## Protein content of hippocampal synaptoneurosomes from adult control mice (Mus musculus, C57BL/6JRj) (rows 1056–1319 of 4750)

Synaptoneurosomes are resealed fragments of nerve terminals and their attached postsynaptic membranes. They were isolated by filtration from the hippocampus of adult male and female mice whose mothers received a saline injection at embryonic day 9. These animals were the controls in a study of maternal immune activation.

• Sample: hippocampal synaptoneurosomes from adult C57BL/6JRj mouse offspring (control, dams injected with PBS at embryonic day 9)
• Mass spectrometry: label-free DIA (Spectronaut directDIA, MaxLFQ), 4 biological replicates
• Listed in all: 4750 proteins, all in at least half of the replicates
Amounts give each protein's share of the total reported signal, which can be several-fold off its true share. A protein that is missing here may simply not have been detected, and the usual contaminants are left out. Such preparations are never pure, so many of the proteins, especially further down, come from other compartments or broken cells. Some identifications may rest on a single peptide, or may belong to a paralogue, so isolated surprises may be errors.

• Tbc1d10b – TBC1 domain family member 10B [Q8BHL3]; 0.013%, usual location: cytoplasm
• Ubqln2 – Ubiquilin-2 [Q9QZM0]; 0.013%, usual location: cytoplasm and nucleus
• Q8C3W1 – Uncharacterized protein C1orf198 homolog; 0.013%, usual location: cytoplasm
• Slc1a4 – Neutral amino acid transporter A [O35874]; 0.013%, usual location: membrane and melanosome
• Fis1 – Mitochondrial fission 1 protein [Q9CQ92]; 0.013%, usual location: mitochondrion and peroxisome
• Plcb1 – 1-phosphatidylinositol 4,5-bisphosphate phosphodiesterase beta-1 [Q9Z1B3]; 0.013%, usual location: nucleus and cytoplasm
• Stmn1 – Stathmin [P54227]; 0.013%, usual location: cytoplasm and cytoskeleton
• Cdk5 – Cyclin-dependent kinase 5 [P49615]; 0.013%, usual location: nucleus and cytoplasm
• Dad1 – Dolichyl-diphosphooligosaccharide--protein glycosyltransferase subunit DAD1 [P61804]; 0.013%, usual location: endoplasmic reticulum
• Sort1 – Sortilin [Q6PHU5]; 0.013%, usual location: Golgi and endosome membrane
• Mpst – 3-mercaptopyruvate sulfurtransferase [Q99J99]; 0.013%, usual location: cytoplasm and mitochondrion
• Smpd3 – Sphingomyelin phosphodiesterase 3 [Q9JJY3]; 0.013%, usual location: Golgi and cell membrane
• Uso1 – General vesicular transport factor p115 [Q9Z1Z0]; 0.012%, usual location: cytoplasm and cytosol
• Acadm – Medium-chain specific acyl-CoA dehydrogenase, mitochondrial [P45952]; 0.012%, usual location: mitochondrion
• Asap1 – Arf-GAP with SH3 domain, ANK repeat and PH domain-containing protein 1 [Q9QWY8]; 0.012%, usual location: cytoplasm and membrane
• Ncs1 – Neuronal calcium sensor 1 [Q8BNY6]; 0.012%, usual location: Golgi and postsynaptic density
• Slc16a7 – Monocarboxylate transporter 2 [O70451]; 0.012%, usual location: cell membrane and cytoplasm
• P4hb – Protein disulfide-isomerase [P09103]; 0.012%, usual location: endoplasmic reticulum and melanosome
• Cmc2 – COX assembly mitochondrial protein 2 homolog [Q8K199]; 0.012%, usual location: mitochondrion
• Ndufb1 – NADH dehydrogenase [ubiquinone] 1 beta subcomplex subunit 1 [P0DN34]; 0.012%, usual location: mitochondrion
• Ryr2 – Ryanodine receptor 2 [E9Q401]; 0.012%, usual location: sarcoplasmic reticulum membrane
• Nrp2 – Neuropilin-2 [O35375]; 0.012%, usual location: membrane
• Acsbg1 – Long-chain-fatty-acid--CoA ligase ACSBG1 [Q99PU5]; 0.012%, usual location: cytoplasm and cytoplasmic vesicle
• Timm8a1 – Mitochondrial import inner membrane translocase subunit Tim8 A [Q9WVA2]; 0.012%, usual location: mitochondrion
• Tmod2 – Tropomodulin-2 [Q9JKK7]; 0.012%, usual location: cytoplasm and cytoskeleton
• Mtfp1 – Mitochondrial fission process protein 1 [Q9CRB8]; 0.012%, usual location: mitochondrion
• Fbxo2 – F-box only protein 2 [Q80UW2]; 0.012%, usual location: cytoplasm and microsome membrane
• Fau – Ubiquitin-like FUBI-ribosomal protein eS30 fusion protein [P62862]; 0.012%, usual location: nucleus and cytoplasm
• Pianp – PILR alpha-associated neural protein [Q6P1B3]; 0.012%, usual location: membrane
• Cbr1 – Carbonyl reductase [NADPH] 1 [P48758]; 0.012%, usual location: cytoplasm
• Ppp2r5e – Serine/threonine-protein phosphatase 2A 56 kDa regulatory subunit epsilon isoform [Q61151]; 0.012%, usual location: cytoplasm
• Marcks – Myristoylated alanine-rich C-kinase substrate [P26645]; 0.012%, usual location: cell membrane and cytoplasm
• Myl12b – Myosin regulatory light chain 12B [Q3THE2]; 0.012%
• Ndrg1 – Protein NDRG1 [Q62433]; 0.012%, usual location: cytoplasm and cytosol
• Snta1 – Alpha-1-syntrophin [Q61234]; 0.012%, usual location: cell membrane and sarcolemma
• Emc6 – ER membrane protein complex subunit 6 [Q9CQW0]; 0.012%, usual location: endoplasmic reticulum
• Gfm1 – Elongation factor G, mitochondrial [Q8K0D5]; 0.012%, usual location: mitochondrion
• Tenm4 – Teneurin-4 [Q3UHK6]; 0.012%, usual location: cell membrane and cell projection
• Cdh11 – Cadherin-11 [P55288]; 0.012%, usual location: cell membrane
• Cldn11 – Claudin-11 [Q60771]; 0.012%, usual location: cell junction and tight junction
• Kcnc2 – Voltage-gated potassium channel KCNC2 [Q14B80]; 0.012%, usual location: cell membrane and membrane
• Rapgef2 – Rap guanine nucleotide exchange factor 2 [Q8CHG7]; 0.012%, usual location: cytoplasm and perinuclear region
• Shisa6 – Protein shisa-6 [Q3UH99]; 0.012%, usual location: postsynaptic density membrane
• Eif2s1 – Eukaryotic translation initiation factor 2 subunit 1 [Q6ZWX6]; 0.012%, usual location: cytoplasm and stress granule
• Comtd1 – Catechol O-methyltransferase domain-containing protein 1 [Q8BIG7]; 0.012%, usual location: membrane
• Robo2 – Roundabout homolog 2 [Q7TPD3]; 0.012%, usual location: membrane
• Mccc2 – Methylcrotonoyl-CoA carboxylase beta chain, mitochondrial [Q3ULD5]; 0.012%, usual location: mitochondrion
• Nebl – LIM zinc-binding domain-containing Nebulette [Q9DC07]; 0.012%, usual location: cytoplasm
• Marcksl1 – MARCKS-related protein [P28667]; 0.012%, usual location: cytoplasm and cytoskeleton
• Impa1 – Inositol monophosphatase 1 [O55023]; 0.012%, usual location: cytoplasm
• Snx3 – Sorting nexin-3 [O70492]; 0.012%, usual location: early endosome and cytoplasmic vesicle
• Exog – Nuclease EXOG, mitochondrial [Q8C163]; 0.012%, usual location: mitochondrion
• Pld3 – 5'-3' exonuclease PLD3 [O35405]; 0.012%, usual location: endoplasmic reticulum and lysosome
• Wasf1 – Actin-binding protein WASF1 [Q8R5H6]; 0.012%, usual location: cytoplasm and cytoskeleton
• Dhodh – Dihydroorotate dehydrogenase (quinone), mitochondrial [O35435]; 0.012%, usual location: mitochondrion
• Pex5l – PEX5-related protein [Q8C437]; 0.012%, usual location: cytoplasm and membrane
• Snx12 – Sorting nexin-12 [O70493]; 0.012%, usual location: membrane
• Prrt3 – Proline-rich transmembrane protein 3 [Q6PE13]; 0.012%, usual location: membrane
• Acad8 – Isobutyryl-CoA dehydrogenase, mitochondrial [Q9D7B6]; 0.012%, usual location: mitochondrion
• Sugt1 – Protein SGT1 homolog [Q9CX34]; 0.012%, usual location: cytoplasm and nucleus
• Arpc3 – Actin-related protein 2/3 complex subunit 3 [Q9JM76]; 0.012%, usual location: cytoplasm and cytoskeleton
• Grm5 – Metabotropic glutamate receptor 5 [Q3UVX5]; 0.012%, usual location: cell membrane
• Pgm1 – Phosphoglucomutase-1 [Q9D0F9]; 0.012%, usual location: cytoplasm
• Ubxn6 – UBX domain-containing protein 6 [Q99PL6]; 0.012%, usual location: cytoplasm and cytosol
• Aldh3a2 – Aldehyde dehydrogenase family 3 member A2 [P47740]; 0.012%, usual location: membrane and microsome membrane
• Lonp1 – Lon protease homolog, mitochondrial [Q8CGK3]; 0.012%, usual location: mitochondrion
• Cmpk1 – UMP-CMP kinase [Q9DBP5]; 0.012%, usual location: nucleus and cytoplasm
• Cacng8 – Voltage-dependent calcium channel gamma-8 subunit [Q8VHW2]; 0.012%, usual location: cell membrane and postsynaptic density membrane
• Gria3 – Glutamate receptor 3 [Q9Z2W9]; 0.012%, usual location: cell membrane and postsynaptic cell membrane
• Bcat1 – Branched-chain-amino-acid aminotransferase, cytosolic [P24288]; 0.012%, usual location: cytoplasm
• Lrrc47 – Leucine-rich repeat-containing protein 47 [Q505F5]; 0.012%
• Kalrn – Kalirin [A2CG49]; 0.012%, usual location: cytoplasm and cytoskeleton
• Cyfip1 – Cytoplasmic FMR1-interacting protein 1 [Q7TMB8]; 0.011%, usual location: cytoplasm and perinuclear region
• Kcnma1 – Calcium-activated potassium channel subunit alpha-1 [Q08460]; 0.011%, usual location: cell membrane
• Mrpl12 – Large ribosomal subunit protein bL12m [Q9DB15]; 0.011%, usual location: mitochondrion
• Oxa1l – Mitochondrial inner membrane protein OXA1L [Q8BGA9]; 0.011%, usual location: mitochondrion
• Nrgn – Neurogranin [P60761]; 0.011%, usual location: cytoplasm and synapse
• Mark3 – MAP/microtubule affinity-regulating kinase 3 [Q03141]; 0.011%, usual location: cell membrane and cell projection
• Lin7c – Protein lin-7 homolog C [O88952]; 0.011%, usual location: cell membrane and basolateral cell membrane
• Arpc2 – Actin-related protein 2/3 complex subunit 2 [Q9CVB6]; 0.011%, usual location: cytoplasm and cytoskeleton
• Braf – Serine/threonine-protein kinase B-raf [P28028]; 0.011%, usual location: nucleus and cytoplasm
• Tomm40 – Mitochondrial import receptor subunit TOM40 homolog [Q9QYA2]; 0.011%, usual location: mitochondrion
• Septin4 – Septin-4 [P28661]; 0.011%, usual location: cytoplasm and cell projection
• Map7d1 – MAP7 domain-containing protein 1 [A2AJI0]; 0.011%, usual location: cytoplasm and cytoskeleton
• Ppfia2 – Liprin-alpha-2 [Q8BSS9]; 0.011%, usual location: cytoplasm and cell surface
• Inpp5a – Inositol polyphosphate-5-phosphatase A [Q7TNC9]; 0.011%, usual location: cell membrane and cell projection
• Tjp2 – Tight junction protein 2 [Q9Z0U1]; 0.011%, usual location: cell junction and adherens junction
• Ist1 – IST1 homolog [Q9CX00]; 0.011%, usual location: cytoplasmic vesicle and cytoplasm
• Stt3a – Dolichyl-diphosphooligosaccharide--protein glycosyltransferase subunit STT3A [P46978]; 0.011%, usual location: endoplasmic reticulum
• Psmc2 – 26S proteasome regulatory subunit 7 [P46471]; 0.011%, usual location: cytoplasm
• Hdlbp – Vigilin [Q8VDJ3]; 0.011%, usual location: cytoplasm and nucleus
• Vps13a – Intermembrane lipid transfer protein VPS13A [Q5H8C4]; 0.011%, usual location: mitochondrion and endoplasmic reticulum
• Adam23 – Disintegrin and metalloproteinase domain-containing protein 23 [Q9R1V7]; 0.011%, usual location: cell membrane and secreted
• Sh3bgrl3 – SH3 domain-binding glutamic acid-rich-like protein 3 [Q91VW3]; 0.011%, usual location: cytoplasm and cytosol
• Coq9 – Ubiquinone biosynthesis protein COQ9, mitochondrial [Q8K1Z0]; 0.011%, usual location: mitochondrion
• Pgm2l1 – Glucose 1,6-bisphosphate synthase [Q8CAA7]; 0.011%, usual location: cytoplasm and cytosol
• Anxa11 – Annexin A11 [P97384]; 0.011%, usual location: cytoplasm and melanosome
• Dctn1 – Dynactin subunit 1 [O08788]; 0.011%, usual location: cytoplasm and cytoskeleton
• Grpel1 – GrpE protein homolog 1, mitochondrial [Q99LP6]; 0.011%, usual location: mitochondrion
• Sorbs2 – Sorbin and SH3 domain-containing protein 2 [Q3UTJ2]; 0.011%, usual location: cytoplasm and perinuclear region
• Arfgap1 – ADP-ribosylation factor GTPase-activating protein 1 [Q9EPJ9]; 0.011%, usual location: cytoplasm and Golgi
• Hpca – Neuron-specific calcium-binding protein hippocalcin [P84075]; 0.011%, usual location: cytoplasm and cytosol
• Rplp1 – Large ribosomal subunit protein P1 [P47955]; 0.011%
• Cd200 – OX-2 membrane glycoprotein [O54901]; 0.011%, usual location: cell membrane
• Ndufa5 – NADH dehydrogenase [ubiquinone] 1 alpha subcomplex subunit 5 [Q9CPP6]; 0.011%, usual location: mitochondrion
• Gapvd1 – GTPase-activating protein and VPS9 domain-containing protein 1 [Q6PAR5]; 0.011%, usual location: membrane and endosome
• Ktn1 – Kinectin [Q61595]; 0.011%, usual location: endoplasmic reticulum
• Cotl1 – Coactosin-like protein [Q9CQI6]; 0.011%, usual location: cytoplasm and cytoskeleton
• Preb – Guanine nucleotide-exchange factor SEC12 [Q9WUQ2]; 0.011%, usual location: endoplasmic reticulum and nucleus
• Ppp1r7 – Protein phosphatase 1 regulatory subunit 7 [Q3UM45]; 0.011%, usual location: nucleus
• Mthfd1 – C-1-tetrahydrofolate synthase, cytoplasmic [Q922D8]; 0.011%, usual location: cytoplasm
• Cnksr2 – Connector enhancer of kinase suppressor of ras 2 [Q80YA9]; 0.011%, usual location: cytoplasm and membrane
• Cacna1e – Voltage-dependent R-type calcium channel subunit alpha-1E [Q61290]; 0.011%, usual location: membrane
• Wfs1 – Wolframin [P56695]; 0.011%, usual location: endoplasmic reticulum and cytoplasmic vesicle
• Tomm40l – Mitochondrial import receptor subunit TOM40B [Q9CZR3]; 0.011%, usual location: mitochondrion
• Abr – Active breakpoint cluster region-related protein [Q5SSL4]; 0.011%, usual location: cell projection and dendritic spine
• Htt – Huntingtin [P42859]; 0.011%, usual location: cytoplasm and nucleus
• Gadd45gip1 – Large ribosomal subunit protein mL64 [Q9CR59]; 0.011%, usual location: mitochondrion and nucleus
• Erg28 – Ergosterol biosynthetic protein 28 homolog [Q9ERY9]; 0.011%, usual location: endoplasmic reticulum
• Fech – Ferrochelatase, mitochondrial [P22315]; 0.011%, usual location: mitochondrion
• Dlgap4 – Disks large-associated protein 4 [B1AZP2]; 0.011%, usual location: membrane
• Acadl – Long-chain specific acyl-CoA dehydrogenase, mitochondrial [P51174]; 0.011%, usual location: mitochondrion
• Pafah1b1 – Platelet-activating factor acetylhydrolase IB subunit beta [P63005]; 0.011%, usual location: cytoplasm and cytoskeleton
• M6pr – Cation-dependent mannose-6-phosphate receptor [P24668]; 0.011%, usual location: lysosome
• Kcnc3 – Voltage-gated potassium channel KCNC3 [Q63959]; 0.011%, usual location: cell membrane and presynaptic cell membrane
• Psma1 – Proteasome subunit alpha type-1 [Q9R1P4]; 0.011%, usual location: cytoplasm and nucleus
• Adgrb1 – Adhesion G protein-coupled receptor B1 [Q3UHD1]; 0.011%, usual location: cell membrane and cell projection
• Snap47 – Synaptosomal-associated protein 47 [Q8R570]; 0.011%, usual location: endomembrane system and cytoplasm
• Snx27 – Sorting nexin-27 [Q3UHD6]; 0.011%, usual location: early endosome membrane and cytoplasm
• Sec61a2 – Protein transport protein Sec61 subunit alpha isoform 2 [Q9JLR1]; 0.011%, usual location: endoplasmic reticulum
• Fam177a1 – Protein FAM177A1 [Q8BR63]; 0.011%
• Dctn3 – Dynactin subunit 3 [Q9Z0Y1]; 0.011%, usual location: cytoplasm and cytoskeleton
• Nap1l4 – Nucleosome assembly protein 1-like 4 [Q78ZA7]; 0.011%, usual location: nucleus and cytoplasm
• Htra2 – Serine protease HTRA2, mitochondrial [Q9JIY5]; 0.011%, usual location: mitochondrion
• Abcd3 – ATP-binding cassette sub-family D member 3 [P55096]; 0.011%, usual location: peroxisome
• Abhd12 – Lysophosphatidylserine lipase ABHD12 [Q99LR1]; 0.011%, usual location: endoplasmic reticulum and mitochondrion
• Lactb – Serine beta-lactamase-like protein LACTB, mitochondrial [Q9EP89]; 0.011%, usual location: mitochondrion
• Brsk1 – Serine/threonine-protein kinase BRSK1 [Q5RJI5]; 0.011%, usual location: cytoplasm and nucleus
• Dnajb2 – DnaJ homolog subfamily B member 2 [Q9QYI5]; 0.011%, usual location: cytoplasm and nucleus
• Timm29 – Mitochondrial import inner membrane translocase subunit Tim29 [Q8BGX2]; 0.011%, usual location: mitochondrion
• Syt3 – Synaptotagmin-3 [O35681]; 0.011%, usual location: cell membrane and cytoplasmic vesicle
• Necab2 – N-terminal EF-hand calcium-binding protein 2 [Q91ZP9]; 0.011%, usual location: cytoplasm and cell projection
• Homer2 – Homer protein homolog 2 [Q9QWW1]; 0.011%, usual location: cytoplasm and cell membrane
• Rmdn3 – Regulator of microtubule dynamics protein 3 [Q3UJU9]; 0.011%, usual location: mitochondrion and cytoplasm
• Syt2 – Synaptotagmin-2 [P46097]; 0.011%, usual location: cytoplasmic vesicle and secretory vesicle
• Spcs3 – Signal peptidase complex subunit 3 [Q6ZWQ7]; 0.011%, usual location: endoplasmic reticulum
• Nptx1 – Neuronal pentraxin-1 [Q62443]; 0.011%, usual location: secreted and cytoplasmic vesicle
• Mthfd1l – Monofunctional C1-tetrahydrofolate synthase, mitochondrial [Q3V3R1]; 0.011%, usual location: mitochondrion
• Cisd3 – CDGSH iron-sulfur domain-containing protein 3, mitochondrial [B1AR13]; 0.011%, usual location: mitochondrion
• Dab2ip – Disabled homolog 2-interacting protein [Q3UHC7]; 0.011%, usual location: cytoplasm and cell membrane
• Tnc – Tenascin [Q80YX1]; 0.011%, usual location: secreted and extracellular space
• Cpd – Carboxypeptidase D [O89001]; 0.011%, usual location: cell membrane
• Cttnbp2 – Cortactin-binding protein 2 [B9EJA2]; 0.011%, usual location: cytoplasm and cell cortex
• Rras2 – Ras-related protein R-Ras2 [P62071]; 0.011%, usual location: cell membrane and Golgi
• Mtco1 – Cytochrome c oxidase subunit 1 [P00397]; 0.011%, usual location: mitochondrion
• Bcl2l13 – Bcl-2-like protein 13 [P59017]; 0.011%, usual location: mitochondrion
• Fyn – Tyrosine-protein kinase Fyn [P39688]; 0.011%, usual location: cytoplasm and nucleus
• Hmgcl – Hydroxymethylglutaryl-CoA lyase, mitochondrial [P38060]; 0.01%, usual location: mitochondrion and peroxisome
• Rps12 – Small ribosomal subunit protein eS12 [P63323]; 0.01%, usual location: nucleus and nucleolus
• Pde1b – Dual specificity calcium/calmodulin-dependent 3',5'-cyclic nucleotide phosphodiesterase 1B [Q01065]; 0.01%, usual location: cytoplasm and cytosol
• Kcnq2 – Potassium voltage-gated channel subfamily KQT member 2 [Q9Z351]; 0.01%, usual location: cell membrane
• Ap3m2 – AP-3 complex subunit mu-2 [Q8R2R9]; 0.01%, usual location: Golgi and cytoplasmic vesicle membrane
• Emc8 – ER membrane protein complex subunit 8 [O70378]; 0.01%, usual location: endoplasmic reticulum
• Abcb7 – Iron-sulfur clusters transporter ABCB7, mitochondrial [Q61102]; 0.01%, usual location: mitochondrion
• Prune2 – Protein prune homolog 2 [Q52KR3]; 0.01%, usual location: cytoplasm
• Hmox2 – Heme oxygenase 2 [O70252]; 0.01%, usual location: microsome membrane and endoplasmic reticulum
• Slirp – SRA stem-loop-interacting RNA-binding protein, mitochondrial [Q9D8T7]; 0.01%, usual location: mitochondrion and nucleus
• Mrps5 – Small ribosomal subunit protein uS5m [Q99N87]; 0.01%, usual location: mitochondrion
• Surf1 – Surfeit locus protein 1 [P09925]; 0.01%, usual location: mitochondrion
• Acot2 – Acyl-coenzyme A thioesterase 2, mitochondrial [Q9QYR9]; 0.01%, usual location: mitochondrion
• Slc30a1 – Proton-coupled zinc antiporter SLC30A1 [Q60738]; 0.01%, usual location: cell membrane and basolateral cell membrane
• Kcna4 – Potassium voltage-gated channel subfamily A member 4 [Q61423]; 0.01%, usual location: cell membrane and cell projection
• Aars1 – Alanine--tRNA ligase, cytoplasmic [Q8BGQ7]; 0.01%, usual location: cytoplasm and nucleus
• Fam136a – Protein FAM136A [Q9CR98]; 0.01%
• Mif – Macrophage migration inhibitory factor [P34884]; 0.01%, usual location: secreted and cytoplasm
• Lamtor4 – Ragulator complex protein LAMTOR4 [Q8CF66]; 0.01%, usual location: lysosome
• Kcna2 – Potassium voltage-gated channel subfamily A member 2 [P63141]; 0.01%, usual location: cell membrane and membrane
• Lypla2 – Acyl-protein thioesterase 2 [Q9WTL7]; 0.01%, usual location: cytoplasm
• Cmtm4 – CKLF-like MARVEL transmembrane domain-containing protein 4 [Q8CJ61]; 0.01%, usual location: membrane
• Cntfr – Ciliary neurotrophic factor receptor subunit alpha [O88507]; 0.01%, usual location: cell membrane
• Clip2 – CAP-Gly domain-containing linker protein 2 [Q9Z0H8]; 0.01%, usual location: cytoplasm and cytoskeleton
• Ccsap – Centriole, cilia and spindle-associated protein [Q8QZT2]; 0.01%, usual location: cytoplasm and cytoskeleton
• Nsfl1c – NSFL1 cofactor p47 [Q9CZ44]; 0.01%, usual location: nucleus and Golgi
• Madd – MAP kinase-activating death domain protein [Q80U28]; 0.01%, usual location: cell membrane and cytoplasm
• C1qa – Complement C1q subcomponent subunit A [P98086]; 0.01%, usual location: secreted and cell surface
• Gnb5 – Guanine nucleotide-binding protein subunit beta-5 [P62881]; 0.01%, usual location: membrane
• Tigd5 – Tigger transposable element derived 5 [Q499M4]; 0.01%, usual location: nucleus
• Atp6ap2 – Renin receptor [Q9CYN9]; 0.01%, usual location: endoplasmic reticulum and lysosome
• Fbln7 – Fibulin-7 [Q501P1]; 0.01%, usual location: secreted and extracellular space
• Ak3 – GTP:AMP phosphotransferase AK3, mitochondrial [Q9WTP7]; 0.01%, usual location: mitochondrion
• Dpysl4 – Dihydropyrimidinase-related protein 4 [O35098]; 0.01%, usual location: cytoplasm
• Tomm6 – Mitochondrial import receptor subunit TOM6 homolog [Q9CQN3]; 0.01%, usual location: mitochondrion
• Mrps22 – Small ribosomal subunit protein mS22 [Q9CXW2]; 0.01%, usual location: mitochondrion
• Ppp2r2a – Serine/threonine-protein phosphatase 2A 55 kDa regulatory subunit B alpha isoform [Q6P1F6]; 0.01%
• Eif2s3y – Eukaryotic translation initiation factor 2 subunit 3, Y-linked [Q9Z0N2]; 0.01%
• Clstn1 – Calsyntenin-1 [Q9EPL2]; 0.01%, usual location: postsynaptic cell membrane and endoplasmic reticulum
• Asrgl1 – Isoaspartyl peptidase/L-asparaginase [Q8C0M9]; 0.01%, usual location: cytoplasm
• Adck1 – AarF domain-containing protein kinase 1 [Q9D0L4]; 0.01%, usual location: mitochondrion
• Sec61b – Protein transport protein Sec61 subunit beta [Q9CQS8]; 0.01%, usual location: endoplasmic reticulum
• Acot7 – Cytosolic acyl coenzyme A thioester hydrolase [Q91V12]; 0.01%, usual location: cytoplasm and cytosol
• Elp1 – Elongator complex protein 1 [Q7TT37]; 0.01%, usual location: cytoplasm and nucleus
• Lman1 – Protein ERGIC-53 [Q9D0F3]; 0.01%, usual location: endoplasmic reticulum and Golgi
• Cds2 – Phosphatidate cytidylyltransferase 2 [Q99L43]; 0.01%, usual location: endoplasmic reticulum
• Scamp5 – Secretory carrier-associated membrane protein 5 [Q9JKD3]; 0.0099%, usual location: cell membrane and Golgi
• Wasf3 – Actin-binding protein WASF3 [Q8VHI6]; 0.0099%, usual location: cytoplasm and cytoskeleton
• Serbp1 – SERPINE1 mRNA-binding protein 1 [Q9CY58]; 0.0099%, usual location: cytoplasm and nucleus
• Ak5 – Adenylate kinase isoenzyme 5 [Q920P5]; 0.0099%, usual location: cytoplasm
• Brinp1 – BMP/retinoic acid-inducible neural-specific protein 1 [Q920P3]; 0.0099%, usual location: cytoplasm
• Get3 – ATPase GET3 [O54984]; 0.0099%, usual location: cytoplasm and endoplasmic reticulum
• Ctnna1 – Catenin alpha-1 [P26231]; 0.0099%, usual location: cytoplasm and cytoskeleton
• Fxr1 – RNA-binding protein FXR1 [Q61584]; 0.0099%, usual location: cytoplasm and cytoplasmic ribonucleoprotein granule
• Stim1 – Stromal interaction molecule 1 [P70302]; 0.0099%, usual location: cell membrane and endoplasmic reticulum
• Gpd1l – Glycerol-3-phosphate dehydrogenase 1-like protein [Q3ULJ0]; 0.0098%, usual location: cytoplasm
• Acot9 – Acyl-coenzyme A thioesterase 9, mitochondrial [Q9R0X4]; 0.0098%, usual location: mitochondrion
• Ptma – Prothymosin alpha [P26350]; 0.0098%, usual location: nucleus
• Itsn1 – Intersectin-1 [Q9Z0R4]; 0.0098%, usual location: endomembrane system and synapse
• Txnl1 – Thioredoxin-like protein 1 [Q8CDN6]; 0.0098%, usual location: cytoplasm and nucleus
• Prpsap2 – Phosphoribosyl pyrophosphate synthase-associated protein 2 [Q8R574]; 0.0098%
• Gcsh – Glycine cleavage system H protein, mitochondrial [Q91WK5]; 0.0098%, usual location: mitochondrion
• Letmd1 – LETM1 domain-containing protein 1 [Q924L1]; 0.0098%, usual location: mitochondrion and nucleus
• Pgp – Glycerol-3-phosphate phosphatase [Q8CHP8]; 0.0098%
• C1qbp – Complement component 1 Q subcomponent-binding protein, mitochondrial [O35658]; 0.0098%, usual location: mitochondrion and nucleus
• Btbd17 – BTB/POZ domain-containing protein 17 [Q9DB72]; 0.0097%, usual location: secreted
• Ak2 – Adenylate kinase 2, mitochondrial [Q9WTP6]; 0.0097%, usual location: mitochondrion
• Rps10 – Small ribosomal subunit protein eS10 [P63325]; 0.0097%, usual location: cytoplasm and nucleus
• Sec23a – Protein transport protein Sec23A [Q01405]; 0.0097%, usual location: cytoplasmic vesicle and copii-coated vesicle membrane
• Skp1 – S-phase kinase-associated protein 1 [Q9WTX5]; 0.0097%
• Cyp46a1 – Cholesterol 24-hydroxylase [Q9WVK8]; 0.0097%, usual location: endoplasmic reticulum and microsome membrane
• Mogs – Mannosyl-oligosaccharide glucosidase [Q80UM7]; 0.0097%, usual location: endoplasmic reticulum
• Ezr – Ezrin [P26040]; 0.0097%, usual location: apical cell membrane and cell projection
• Tf – Serotransferrin [Q921I1]; 0.0097%, usual location: secreted
• Cd9 – CD9 antigen [P40240]; 0.0097%, usual location: cell membrane and membrane
• Aldh18a1 – Delta-1-pyrroline-5-carboxylate synthase [Q9Z110]; 0.0097%, usual location: mitochondrion
• Uqcr10 – Cytochrome b-c1 complex subunit 9 [Q8R1I1]; 0.0097%, usual location: mitochondrion
• Naxd – ATP-dependent (S)-NAD(P)H-hydrate dehydratase [Q9CZ42]; 0.0097%, usual location: mitochondrion
• Gng12 – Guanine nucleotide-binding protein G(I)/G(S)/G(O) subunit gamma-12 [Q9DAS9]; 0.0097%, usual location: cell membrane
• Ugp2 – UTP--glucose-1-phosphate uridylyltransferase [Q91ZJ5]; 0.0097%, usual location: cytoplasm
• Tfam – Transcription factor A, mitochondrial [P40630]; 0.0097%, usual location: mitochondrion and nucleus
• Fkbp8 – Peptidyl-prolyl cis-trans isomerase FKBP8 [O35465]; 0.0096%, usual location: mitochondrion
• Ermn – Ermin [Q5EBJ4]; 0.0096%, usual location: cytoplasm and cytoskeleton
• Ubl4a – Ubiquitin-like protein 4A [P21126]; 0.0096%, usual location: cytoplasm and cytosol
• Clpb – Mitochondrial disaggregase [Q60649]; 0.0096%, usual location: mitochondrion
• Scamp3 – Secretory carrier-associated membrane protein 3 [O35609]; 0.0096%, usual location: membrane
• Akr1a1 – Aldo-keto reductase family 1 member A1 [Q9JII6]; 0.0096%, usual location: cytoplasm and cytosol
• Psmc4 – 26S proteasome regulatory subunit 6B [P54775]; 0.0096%, usual location: cytoplasm and nucleus
• Grm7 – Metabotropic glutamate receptor 7 [Q68ED2]; 0.0096%, usual location: cell membrane
• Cd151 – CD151 antigen [O35566]; 0.0096%, usual location: cell membrane
• Nars1 – Asparagine--tRNA ligase, cytoplasmic [Q8BP47]; 0.0096%, usual location: cytoplasm
• Larp1 – La-related protein 1 [Q6ZQ58]; 0.0096%, usual location: cytoplasm and cytoplasmic granule
• Mrpl33 – Large ribosomal subunit protein bL33m [Q9CQP0]; 0.0096%, usual location: mitochondrion
• Cops3 – COP9 signalosome complex subunit 3 [O88543]; 0.0096%, usual location: cytoplasm and nucleus
• Ipo5 – Importin-5 [Q8BKC5]; 0.0096%, usual location: cytoplasm and nucleus
• Dclk1 – Serine/threonine-protein kinase DCLK1 [Q9JLM8]; 0.0096%
• Homer3 – Homer protein homolog 3 [Q99JP6]; 0.0095%, usual location: cytoplasm and postsynaptic density
• Me3 – NADP-dependent malic enzyme, mitochondrial [Q8BMF3]; 0.0095%, usual location: mitochondrion
• Arhgap21 – Rho GTPase-activating protein 21 [Q6DFV3]; 0.0095%, usual location: Golgi and cell junction
• Plxnb1 – Plexin-B1 [Q8CJH3]; 0.0095%, usual location: cell membrane
• Coro2b – Coronin-2B [Q8BH44]; 0.0095%, usual location: cytoplasm and cytoskeleton
• Idh1 – Isocitrate dehydrogenase [NADP] cytoplasmic [O88844]; 0.0095%, usual location: cytoplasm and cytosol
• Farsb – Phenylalanine--tRNA ligase beta subunit [Q9WUA2]; 0.0095%, usual location: cytoplasm
• Psd – PH and SEC7 domain-containing protein 1 [Q5DTT2]; 0.0095%, usual location: cell membrane and cell projection
• Kgd4 – Alpha-ketoglutarate dehydrogenase component 4 [Q9CQX8]; 0.0094%, usual location: mitochondrion
• Ap1g1 – AP-1 complex subunit gamma-1 [P22892]; 0.0094%, usual location: Golgi and cytoplasmic vesicle
• Psmb2 – Proteasome subunit beta type-2 [Q9R1P3]; 0.0094%, usual location: cytoplasm and nucleus